Caenorhabditis elegans tcer-1 (WW domain-containing protein) [Q95PX7]

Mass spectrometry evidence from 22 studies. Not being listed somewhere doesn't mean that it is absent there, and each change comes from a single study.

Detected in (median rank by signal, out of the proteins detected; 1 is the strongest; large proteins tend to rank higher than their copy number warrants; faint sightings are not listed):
  young adult  #780 of 4900 (3 studies, 300 to 1200)
  gonad  #650 of 2500 (1 study)
  whole animal  #1000 of 5000 (3 studies, 960 to 1100)
  whole organism  #1100 of 3800 (7 studies, 140 to 1800)
  embryo  #920 of 1900 (1 study)
  whole body  #1800 of 5100 (5 studies, 820 to 2500)
  larva  #1800 of 3300 (1 study)
  dauer larva  #2000 of 3100 (1 study)

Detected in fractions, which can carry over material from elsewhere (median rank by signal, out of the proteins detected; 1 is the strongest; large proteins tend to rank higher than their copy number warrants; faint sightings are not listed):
  whole-animal lysate, soluble fraction  #1100 of 4000 (1 study)

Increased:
  day 5 vs day 1 of adulthood, wild type, in whole adult C. elegans worms: 2.1-fold (n=4)

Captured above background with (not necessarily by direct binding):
  DAF-16::TurboID pull-down in daf-2(e1370) vs control line pull-down, in streptavidin pull-downs of biotinylated proteins from whole Caenorhabditis elegans animals: 71-fold (n=3)
  UV-crosslinked vs non-crosslinked oligo(dT) capture, wild type, in oligo(dT) pull-downs from young adult wild-type Caenorhabditis elegans worms: 11-fold (n=2)
  UV-crosslinked vs non-crosslinked oligo(dT) capture, vhl-1(ok161) mutant, in oligo(dT) pull-downs from young adult vhl-1(ok161) mutant Caenorhabditis elegans worms: 32-fold (n=2)

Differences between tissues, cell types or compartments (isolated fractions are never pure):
  gonad vs intestine, single-worm tissue, in Caenorhabditis elegans: 40-fold higher (n=6)
  gonad vs intestine, tissue pooled from five worms, in Caenorhabditis elegans: 5.2-fold higher (n=4)
  gonad vs intestine, in Caenorhabditis elegans: 21-fold higher (n=3)